## Cricetulus griseus Histone H2A type 1 (I79_008702)

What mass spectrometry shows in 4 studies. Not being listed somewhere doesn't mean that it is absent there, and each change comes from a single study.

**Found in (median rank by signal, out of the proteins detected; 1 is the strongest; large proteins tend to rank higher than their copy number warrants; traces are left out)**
- CHO-K1GS cells	no. 420 of 4700 (1 study)
- CHO-K1 cells	no. 940 of 4200 (2 studies, 3 to 1900)

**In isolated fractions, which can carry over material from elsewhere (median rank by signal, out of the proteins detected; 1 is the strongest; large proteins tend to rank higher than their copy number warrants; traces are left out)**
- CHO cells, subcellular fractions pooled	no. 280 of 4600 (1 study)